# Streptomyces coelicolor SCO6155 (Pyruvate dehydrogenase)

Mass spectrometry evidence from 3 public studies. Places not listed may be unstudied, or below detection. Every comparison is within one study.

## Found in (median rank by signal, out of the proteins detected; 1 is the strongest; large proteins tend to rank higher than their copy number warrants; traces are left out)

cultured cells; no. 950 of 1900 (3 studies, 480 to 1000)

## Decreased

strain 2H1I vs wild type [Streptomyces coelicolor colonies grown on SFM agar]: 2.3-fold (n=3)
strain 9H1A vs wild type [Streptomyces coelicolor colonies grown on SFM agar]: 2.4-fold (n=3)